Homo sapiens 5'-3' exonuclease PLD3 (PLD3) [Q8IV08] (entries 1 to 267 of 1071)

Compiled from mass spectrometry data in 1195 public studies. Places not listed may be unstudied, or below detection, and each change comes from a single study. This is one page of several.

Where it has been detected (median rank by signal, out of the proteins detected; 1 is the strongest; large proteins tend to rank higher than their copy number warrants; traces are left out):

- induced neurons  rank 67 of 5900 (5 studies, 44 to 1100)
- iPSC-derived astrocytes  rank 120 of 6800 (4 studies, 48 to 940)
- TT cells  rank 150 of 8100 (1 study)
- differentiated neurons  rank 96 of 3200 (1 study)
- pancreatic β-like cell spheroids  rank 90 of 2400 (1 study)
- NIH:OVCAR-3 cells  rank 130 of 4900 (1 study)
- neural stem cells  rank 240 of 8400 (2 studies, 79 to 390)
- iPSC-derived neurons  rank 220 of 6800 (6 studies, 79 to 930)
- OVCAR-3 cells  rank 240 of 7300 (3 studies, 160 to 470)
- dentate gyrus  rank 190 of 4900 (1 study)
- neuroepithelial stem cells  rank 160 of 3200 (1 study)
- iPSC-derived dopaminergic neurons  rank 270 of 8800 (1 study)
- choroid plexus organoids  rank 230 of 6300 (1 study)
- iPSC-derived podocytes  rank 170 of 3400 (1 study)
- OV231 cells  rank 270 of 7200 (1 study)
- ReN-derived astrocytes  rank 150 of 2300 (1 study)
- small airway  rank 190 of 2600 (1 study)
- iPSC-derived midbrain dopaminergic neurons  rank 310 of 6800 (2 studies, 120 to 500)
- epithelium overlying fibroblastic foci  rank 200 of 2500 (1 study)
- stem cell-derived islets  rank 280 of 4700 (1 study)
- hESC-derived organoids  rank 360 of 7200 (1 study)
- Flp-In 293 cells  rank 390 of 7700 (1 study)
- Flp-In T-REx 293 cells  rank 420 of 8300 (1 study)
- lentoid bodies  rank 450 of 8700 (1 study)
- induced hepatocytes  rank 380 of 5900 (1 study)
- CHLA-266 cells  rank 260 of 2700 (1 study)
- circulating osteoprogenitor cells  rank 270 of 2900 (1 study)
- Ewing sarcoma cells  rank 430 of 7300 (1 study)
- EA.hy926 cells  rank 450 of 7900 (2 studies, 410 to 490)
- cortical neurons  rank 250 of 2200 (1 study)
- BE(2)-C cells  rank 410 of 5400 (2 studies, 290 to 520)
- iPSC-derived microglia  rank 380 of 4800 (4 studies, 190 to 1200)
- iPSC-derived astrocytes (Homo sapiens with JC polyomavirus)  rank 490 of 7600 (1 study)
- iPSC-derived macrophages  rank 380 of 4500 (4 studies, 93 to 640)
- vertebra bone marrow  rank 420 of 5400 (1 study)
- cardiac organoids  rank 410 of 5200 (2 studies, 310 to 520)
- tumor-associated macrophages  rank 390 of 4700 (2 studies, 130 to 650)
- BT-549 cells  rank 460 of 5900 (4 studies, 200 to 770)
- paraganglioma  rank 350 of 3500 (1 study)
- monocyte-derived macrophages  rank 390 of 3900 (10 studies, middle half 290 to 520)
- brain organoids (Homo sapiens with Oropouche virus)  rank 460 of 5200 (1 study)
- macrophages  rank 380 of 3600 (2 studies, 200 to 570)
- astrocytes (Homo sapiens with Human immunodeficiency virus 1 with Severe acute respiratory syndrome coronavirus 2)  rank 480 of 5600 (1 study)
- cytotrophoblast progenitor cells  rank 350 of 2900 (1 study)
- RD cells (Homo sapiens with Enterovirus A71)  rank 330 of 2600 (1 study)
- cardiac microtissue  rank 380 of 3300 (1 study)
- skin tumor  rank 530 of 6500 (1 study)
- iPSC-derived endothelial cells  rank 550 of 6700 (1 study)
- iPSC-derived skeletal muscle cells  rank 230 of 1200 (1 study)
- brainstem organoids  rank 380 of 3000 (1 study)
- RD cells  rank 610 of 7700 (2 studies, 580 to 640)
- cultured adipocytes  rank 550 of 6000 (1 study)
- hair shaft  rank 150 of 440 (2 studies, 120 to 180)
- ML-2 cells  rank 550 of 5800 (1 study)
- iPSC-derived cardioids  rank 490 of 4600 (1 study)
- alveoli  rank 270 of 1400 (1 study)
- IMR-90 cells  rank 630 of 7500 (1 study)
- honeycomb cyst airway  rank 430 of 3500 (1 study)
- pelvis bone marrow  rank 540 of 5500 (1 study)
- microglia  rank 630 of 7200 (1 study)
- astrocytes (Homo sapiens with Severe acute respiratory syndrome coronavirus 2)  rank 560 of 5600 (1 study)
- vertebra  rank 570 of 5700 (1 study)
- neural progenitor cells  rank 580 of 5700 (5 studies, 440 to 1500)
- HEK293 Flp-In cells  rank 700 of 8400 (1 study)
- cortical plate  rank 400 of 2600 (1 study)
- MFM223 and MDA-MB-231 cells  rank 670 of 6900 (1 study)
- A2780 cells  rank 630 of 6100 (4 studies, 400 to 1000)
- COR-L24 cells  rank 750 of 8500 (1 study)
- AC16 cells  rank 660 of 6500 (2 studies, 390 to 920)
- iPSC-derived cardiac cells  rank 690 of 6800 (1 study)
- pelvis  rank 610 of 5400 (1 study)
- adrenal gland  rank 670 of 6300 (3 studies, 480 to 1100)
- induced pluripotent stem cells  rank 720 of 7200 (19 studies, middle half 480 to 1100)
- pancreatic duct-like organoids  rank 610 of 5200 (2 studies, 200 to 1000)
- CHP-212 cells  rank 380 of 1900 (1 study)
- Hep3B2.1-7 cells  rank 730 of 6600 (1 study)
- endothelial colony forming cells  rank 820 of 8300 (1 study)
- CaOV3 cells  rank 640 of 5000 (1 study)
- lung adenocarcinoma cells  rank 680 of 5600 (3 studies, 290 to 980)
- rectal cancer  rank 580 of 4000 (1 study)
- arterial media  rank 240 of 670 (1 study)
- RMG-1 cells  rank 460 of 2500 (1 study)
- substantia nigra  rank 640 of 4800 (3 studies, 240 to 840)
- iPSC-derived cardiomyocytes  rank 640 of 4600 (8 studies, middle half 490 to 990)
- astrocytes  rank 600 of 4000 (3 studies, 88 to 860)
- LUHMES cells  rank 650 of 4700 (2 studies, 420 to 880)
- pluripotent stem cells  rank 740 of 5600 (1 study)
- embryonic stem cells  rank 840 of 7100 (6 studies, 390 to 2000)
- skull  rank 660 of 4200 (2 studies, 540 to 770)
- SK-N-BE(2)-C cells  rank 700 of 4700 (1 study)
- NCI-H2030 cells  rank 760 of 5600 (2 studies, 580 to 940)
- DKFZ-BT66 cells  rank 780 of 5700 (1 study)
- melanoma  rank 900 of 7300 (3 studies, 480 to 1400)
- olfactory mucosa  rank 610 of 3300 (1 study)
- pancreatic cancer cells  rank 830 of 5900 (2 studies, 430 to 1200)
- iPSC-derived cortical neurons  rank 800 of 5500 (2 studies, 710 to 890)
- KURAMOCHI cells  rank 780 of 5100 (1 study)
- MV4-11 cells  rank 900 of 6700 (5 studies, 240 to 3400)
- bone marrow stromal cells  rank 590 of 2800 (2 studies, 470 to 710)
- liver metastasis  rank 930 of 7000 (1 study)
- 3D bone model  rank 640 of 3300 (1 study)
- sonicate fluid  rank 580 of 2700 (1 study)
- urine  rank 440 of 1500 (9 studies, middle half 300 to 500)
- THP-1 macrophages  rank 710 of 4000 (10 studies, middle half 460 to 1300)
- BEAS-2B cells  rank 810 of 5100 (2 studies, 450 to 1200)
- lung alveoli  rank 470 of 1700 (1 study)
- iPSC-derived cardiomyocyte differentiation culture  rank 750 of 4400 (1 study)
- vitreous humor  rank 290 of 650 (2 studies, 240 to 340)
- hepatic stellate cells  rank 930 of 6400 (1 study)
- bronchoalveolar lavage fluid  rank 520 of 2000 (3 studies, 290 to 1300)
- kidney organoids  rank 730 of 3800 (2 studies, 650 to 820)
- brainstem  rank 760 of 4000 (1 study)
- granulosa cells  rank 760 of 4000 (4 studies, 260 to 1300)
- aortic valve  rank 740 of 3800 (1 study)
- A673 cells  rank 930 of 5900 (2 studies, 930 to 940)
- SH-SY5Y cells  rank 1000 of 7100 (16 studies, middle half 620 to 1400)
- LX-2 cells  rank 1100 of 7300 (2 studies, 240 to 1900)
- cerebral organoids  rank 940 of 5700 (8 studies, middle half 730 to 1000)
- carotid atherosclerotic plaque  rank 690 of 3000 (2 studies, 240 to 1100)
- T-REx-293 cells  rank 1000 of 7100 (2 studies, 620 to 1500)
- hepatic progenitor cells  rank 730 of 3400 (1 study)
- U-87 MG cells  rank 1100 of 7400 (3 studies, 980 to 3400)
- OV81.2 cells  rank 1100 of 7200 (1 study)
- H4 cells  rank 920 of 5100 (1 study)
- iPSC-derived myoblasts  rank 970 of 5700 (1 study)
- differentiated SH-SY5Y cells  rank 470 of 1300 (1 study)
- Huh-7 Lunet cells  rank 680 of 2700 (1 study)
- adrenal medulla  rank 650 of 2400 (1 study)
- WI-38 cells  rank 670 of 2500 (1 study)
- synovial fibroblasts  rank 1000 of 6000 (1 study)
- THP-1 cells  rank 910 of 4600 (18 studies, middle half 590 to 1200)
- cerebrospinal fluid  rank 400 of 890 (20 studies, middle half 340 to 440)
- cerebral cortex  rank 910 of 4600 (6 studies, 610 to 2500)
- coronary artery endothelial cells  rank 850 of 3900 (4 studies, 670 to 1600)
- teratoma  rank 790 of 3400 (1 study)
- olfactory neuroepithelial cells  rank 740 of 2900 (1 study)
- cancer-associated fibroblasts  rank 1100 of 6700 (2 studies, 420 to 1900)
- trophoblast stem cells  rank 1000 of 5200 (2 studies, 280 to 1700)
- femoral artery  rank 860 of 3600 (1 study)
- CA1 region of hippocampus  rank 1000 of 5300 (1 study)
- brain microvascular endothelial cells  rank 1000 of 4900 (5 studies, 760 to 1300)
- PNT1A cells  rank 1000 of 5300 (1 study)
- temporal cortex  rank 990 of 4800 (2 studies, 940 to 1100)
- thyroid gland  rank 910 of 4000 (3 studies, 860 to 970)
- iris  rank 760 of 2800 (1 study)
- glioblastoma cells  rank 1200 of 6400 (5 studies, 360 to 2900)
- skull bone marrow  rank 950 of 4300 (1 study)
- articular chondrocytes  rank 1200 of 7200 (1 study)
- H1299 cells  rank 1200 of 7300 (3 studies, 1200 to 1400)
- differentiated neural progenitor cells  rank 1100 of 5900 (1 study)
- esophagus  rank 890 of 3700 (2 studies, 850 to 920)
- coronary artery smooth muscle cells  rank 880 of 3600 (2 studies, 620 to 1100)
- Huh7 cells (Homo sapiens with Poliovirus)  rank 620 of 1800 (1 study)
- metastatic pancreatic ductal adenocarcinoma tumor  rank 1200 of 7000 (1 study)
- AML cells  rank 1200 of 6300 (2 studies, 340 to 2000)
- aqueous humor  rank 460 of 940 (4 studies, 420 to 570)
- osteoblasts  rank 1300 of 7100 (1 study)
- hepatocyte-like cells  rank 860 of 3300 (1 study)
- cholangiocytes  rank 1300 of 7500 (1 study)
- pancreatic islets  rank 1100 of 5200 (2 studies, 590 to 1600)
- hTERT-BJ-5ta fibroblasts  rank 730 of 2300 (1 study)
- NT2 cells  rank 1200 of 6100 (2 studies, 910 to 1500)
- dermal fibroblasts  rank 1100 of 5700 (9 studies, middle half 630 to 1900)
- thoracic aorta  rank 1300 of 6800 (1 study)
- melanoma tumor  rank 800 of 2700 (1 study)
- stem cell-derived cerebral organoids  rank 1100 of 5600 (1 study)
- proximal tubular epithelial cells  rank 1200 of 6400 (1 study)
- dermal interstitial fluid  rank 550 of 1300 (1 study)
- fibroblasts (Homo sapiens with Human betaherpesvirus 5)  rank 1300 of 6900 (1 study)
- medulloblastoma tumor  rank 1400 of 8300 (1 study)
- H9 embryonic stem cells  rank 1100 of 4600 (1 study)
- SU.86.86 cells  rank 1400 of 7900 (1 study)
- carotid artery  rank 740 of 2200 (1 study)
- entorhinal cortex  rank 1100 of 4800 (1 study)
- pericytes  rank 1300 of 6500 (1 study)
- Huh7 cells (Homo sapiens with Zika virus)  rank 680 of 1800 (1 study)
- meninges  rank 900 of 3100 (1 study)
- pheochromocytoma cells  rank 980 of 3600 (1 study)
- HUVEC  rank 1300 of 6500 (5 studies, 830 to 1700)
- iPSC-derived midbrain progenitor cells  rank 1300 of 6700 (1 study)
- bone marrow mesenchymal stem cells  rank 1000 of 4000 (3 studies, 500 to 2400)
- umbilical vein endothelial cells  rank 1200 of 5600 (4 studies, 440 to 1600)
- HFE145 cells  rank 810 of 2400 (1 study)
- bone marrow mesenchymal stromal cells  rank 1100 of 4800 (2 studies, 470 to 1800)
- SNU-475 cells  rank 530 of 1000 (1 study)
- SK-N-SH cells  rank 960 of 3300 (1 study)
- EOL-1 cells  rank 1300 of 5900 (1 study)
- medulloblastoma  rank 1500 of 7700 (2 studies, 1400 to 1600)
- NBL-S cells  rank 1100 of 3900 (1 study)
- intestine  rank 860 of 2600 (1 study)
- BT12 cells  rank 820 of 2400 (1 study)
- SNU-423 cells  rank 1400 of 6600 (1 study)
- H441 cells  rank 1500 of 7600 (3 studies, 730 to 1700)
- Calu-3 cells  rank 1500 of 7400 (2 studies, 1300 to 1600)
- iPSC-derived neural cells  rank 1600 of 8300 (1 study)
- patient-derived tumoroids  rank 1400 of 6600 (1 study)
- mature scar  rank 650 of 1400 (1 study)
- IGROV1 cells  rank 1200 of 5200 (1 study)
- iPS cells  rank 1000 of 3400 (5 studies, 750 to 1200)
- Huh7 cells  rank 1400 of 6900 (13 studies, middle half 1100 to 2000)
- Huh7 cells (Homo sapiens with Severe acute respiratory syndrome coronavirus 2)  rank 1500 of 7600 (1 study)
- mesenchymal stem cells  rank 1000 of 3300 (3 studies, 530 to 3300)
- ChiPS4 cells  rank 1100 of 3900 (1 study)
- neural stem cell spheroids  rank 900 of 2600 (1 study)
- trophectoderm stem cells  rank 960 of 3000 (1 study)
- dental pulp stem cells  rank 1200 of 4400 (1 study)
- Merkel cell carcinoma xenograft tumor (Homo sapiens with Mus musculus)  rank 1800 of 11000 (1 study)
- NB1 cells  rank 1600 of 8300 (2 studies, 540 to 2700)
- neurons  rank 1300 of 5800 (1 study)
- glomerulus  rank 930 of 2700 (2 studies, 900 to 960)
- Huh7 cells (Homo sapiens with Dengue virus)  rank 760 of 1800 (1 study)
- Mast97 cells  rank 1700 of 8700 (1 study)
- SW1710 cells  rank 900 of 2500 (1 study)
- skin  rank 1100 of 3600 (8 studies, middle half 480 to 1800)
- striatum  rank 530 of 840 (1 study)
- OCI-AML3 cells  rank 1200 of 4300 (3 studies, 650 to 1300)
- prostate cancer cells  rank 1500 of 7100 (3 studies, 680 to 3400)
- MEG-01 cells  rank 1600 of 7300 (2 studies, 780 to 2400)
- HT-29 cells  rank 1800 of 9100 (3 studies, 1400 to 2700)
- lung tumor  rank 1300 of 4700 (5 studies, 410 to 2300)
- cardiac fibroblasts  rank 1000 of 3200 (2 studies, 760 to 1300)
- gingival epithelial cells  rank 630 of 1100 (1 study)
- spleen  rank 1100 of 3200 (1 study)
- LGG275 astrocytoma cells  rank 1400 of 5300 (1 study)
- valve interstitial cells  rank 1600 of 7600 (1 study)
- lung  rank 1100 of 3400 (9 studies, middle half 880 to 1600)
- cortical organoids  rank 1300 of 4900 (4 studies, 900 to 1800)
- 293T cells  rank 1400 of 5400 (2 studies, 830 to 2000)
- keratinocytes  rank 1200 of 4000 (3 studies, 1000 to 2500)
- HBLAK cells  rank 950 of 2400 (1 study)
- 2102Ep cells  rank 1100 of 3200 (1 study)
- pancreatic tumor  rank 1700 of 7600 (3 studies, 1600 to 2300)
- A549 cells  rank 1600 of 6300 (26 studies, middle half 990 to 2500)
- UPMM3 cells  rank 1100 of 3200 (1 study)
- pancreatic neuroendocrine neoplasm  rank 1600 of 7000 (1 study)
- UPMM2 cells  rank 1100 of 3000 (1 study)
- blood outgrowth endothelial cells  rank 1800 of 8300 (1 study)
- iPSC-derived retinal pigment epithelium  rank 1700 of 7600 (1 study)
- placenta barrier model  rank 1600 of 7000 (1 study)
- K562 cells  rank 1500 of 6000 (22 studies, middle half 1200 to 2200)
- HFF-1 cells (Homo sapiens with Human betaherpesvirus 5)  rank 1400 of 5100 (1 study)
- pluripotent stem cell-derived neurons  rank 1300 of 4100 (1 study)
- amnion  rank 910 of 2100 (1 study)
- MAST109 cells  rank 1900 of 8700 (1 study)
- KM12C cells  rank 1600 of 6800 (1 study)
- Tig120 fibroblasts  rank 1200 of 3500 (1 study)
- NT2-D1 cells  rank 1400 of 4800 (1 study)
- double-positive cells  rank 1500 of 5800 (1 study)
- trophectoderm-like cells  rank 1900 of 8600 (1 study)
- OMM2.5 cells  rank 1200 of 3400 (1 study)
- craniopharyngioma  rank 1200 of 3600 (1 study)
- NCI-H292 cells  rank 920 of 2000 (1 study)
- skin dermal-epidermal junction  rank 620 of 920 (1 study)
- BT-474 cells  rank 1600 of 5800 (4 studies, 1200 to 2800)
- epidermis of skin equivalent  rank 1200 of 3700 (1 study)
- lung endothelial cells  rank 1900 of 8500 (1 study)
- ventricular zone  rank 1000 of 2600 (1 study)
- sweat  rank 620 of 900 (1 study)
- kidney endothelial cells  rank 1900 of 8500 (1 study)
- LP-1 cells  rank 1900 of 8100 (1 study)
- KCNR cells  rank 2000 of 8700 (1 study)
- telencephalic organoids  rank 1600 of 5900 (1 study)
- mature monocyte-derived dendritic cells (Homo sapiens with human herpesvirus 1)  rank 1300 of 3800 (1 study)
- glioma stem cells  rank 1800 of 7000 (3 studies, 1200 to 1900)
- gastric tumor stroma  rank 830 of 1500 (1 study)
- nasal mucosa  rank 1300 of 4000 (1 study)
- liver microtissues  rank 760 of 1300 (1 study)